## gltL – Glutamate/aspartate import ATP-binding protein GltL, Escherichia coli

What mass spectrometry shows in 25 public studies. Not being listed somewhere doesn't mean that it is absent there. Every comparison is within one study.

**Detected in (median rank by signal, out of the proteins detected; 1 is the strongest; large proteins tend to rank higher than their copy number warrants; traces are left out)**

  biofilm: #1000 of 2400 (1 study)
  cultured cells: #1100 of 2200 (19 studies, middle half 910 to 1300)
  cultured cells (Escherichia coli with Escherichia virus T7): #1700 of 2700 (1 study)

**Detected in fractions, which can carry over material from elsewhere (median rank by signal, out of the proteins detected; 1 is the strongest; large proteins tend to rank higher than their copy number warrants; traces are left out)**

  cultured cells, membrane vesicles, gradient fraction 4: #340 of 2000 (1 study)
  cultured cells, membrane vesicles, gradient fraction 2: #210 of 760 (1 study)
  cultured cells, membrane vesicles, gradient fraction 3: #320 of 1600 (1 study)
  cultured cells, membrane vesicles, gradient fraction 5: #400 of 2000 (1 study)
  cultured cells, membrane vesicles, gradient fraction 6: #480 of 2000 (1 study)
  cultured cells, membranes: #450 of 1600 (2 studies, 370 to 520)
  cultured cells, membrane vesicles, gradient fraction 7: #530 of 2000 (1 study)

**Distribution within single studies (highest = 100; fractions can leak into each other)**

  fractions of cultured cells: membrane vesicles, gradient fraction 4 100, membrane vesicles, gradient fraction 3 92, membrane vesicles, gradient fraction 5 79, membrane vesicles, gradient fraction 2 69, down to membrane vesicles 34

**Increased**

  Escherichia coli W3110 Δrha cells carrying a rhamnose-inducible expression vector, grown in LB | periplasmic hGH production (OmpA signal peptide) vs empty vector | 1.6x (n=3)
  Escherichia coli K-12 MG1655 cells grown in MOPS glucose minimal medium | aerobic vs anaerobic growth, wild type | 2x (n=3)
  Escherichia coli K-12 MG1655 cells grown in Gutnick minimal medium and nitrogen-starved for 24 h | hfq deletion vs wild type | 3x (n=3)
  engineered E. coli strain MX203 cultures | 0.05 mM IPTG vs no IPTG, phaB plasmid | 2.1x (n=3)

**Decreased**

  uropathogenic Escherichia coli CFT073 cells grown in MOPS glucose minimal medium | fur ryhB double deletion vs wild type, anaerobic growth | 1.6x (n=3)
  uropathogenic Escherichia coli CFT073 cells grown in MOPS glucose minimal medium | aerobic vs anaerobic growth, wild type | 1.8x (n=3)
  Escherichia coli ATCC 25922 grown to early stationary phase in Mueller-Hinton broth | nitroxoline-resistant mutant M1 vs wild type | 3.2x (n=4)
  Escherichia coli ATCC 25922 grown to early stationary phase in Mueller-Hinton broth | nitroxoline-resistant mutant M7 vs wild type | 2.4x (n=4)
  Escherichia coli ATCC 25922 grown to early stationary phase in Mueller-Hinton broth | nitroxoline-resistant mutant M10 vs wild type | 2.8x (n=4)
  Escherichia coli K-12 MG1655 cultures | lon E240K suppressor vs rnpA49 parent, both at 40 C | 1.3x (n=2)
  Escherichia coli BW25113 cells grown in Mueller Hinton broth, exponential phase | tolC ybjP double deletion vs wild type, exponential phase | 1.9x (n=3)
  Escherichia coli BW25113 cells grown in Mueller Hinton broth, stationary phase | tolC ybjP double deletion vs wild type, stationary phase | 1.6x (n=3)